**Abcc6 ATP-binding cassette sub-family C member 6, Rattus norvegicus**

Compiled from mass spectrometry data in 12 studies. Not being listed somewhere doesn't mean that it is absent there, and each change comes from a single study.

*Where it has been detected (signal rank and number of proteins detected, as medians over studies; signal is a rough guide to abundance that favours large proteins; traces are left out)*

  liver	no. 1200 of 3400 (11 studies, middle half 1100 to 1500)
  kidney	no. 4200 of 7600 (2 studies, 3700 to 4800)

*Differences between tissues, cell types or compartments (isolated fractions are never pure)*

  Rattus norvegicus; testis vs liver, both fresh frozen: quantified only in liver frozen (n=4)